PSAH (Photosystem I reaction center subunit VI, chloroplastic), Chlamydomonas reinhardtii

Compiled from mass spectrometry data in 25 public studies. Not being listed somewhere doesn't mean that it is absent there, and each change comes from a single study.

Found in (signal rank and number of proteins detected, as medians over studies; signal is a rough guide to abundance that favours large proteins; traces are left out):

- cultured cells | rank 80 of 2300 (21 studies, middle half 45 to 130)

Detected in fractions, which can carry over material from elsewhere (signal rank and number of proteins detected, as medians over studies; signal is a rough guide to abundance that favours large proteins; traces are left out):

- cultured cells, thylakoids | rank 37 of 2200 (1 study)
- cultured cells, thylakoid membranes | rank 38 of 1300 (1 study)
- chloroplasts, thylakoid membranes | rank 26 of 380 (1 study)
- thylakoids, BN-PAGE gel region | rank 80 of 820 (1 study)
- cultured cells, membranes | rank 350 of 1800 (1 study)

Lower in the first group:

- Chlamydomonas reinhardtii cells grown photoautotrophically in TP medium (strains CC-124, CC-125 and CC-4375 IFT46::YFP); high light for 24 h vs normal light: 1.8× (n=12)

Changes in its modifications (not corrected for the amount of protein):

- S50 phosphorylation (P13352): Chlamydomonas reinhardtii cells grown photoautotrophically in TP medium (strains CC-124, CC-125 and CC-4375 IFT46::YFP); high light for 24 h vs normal light: 2.5× higher (n=12)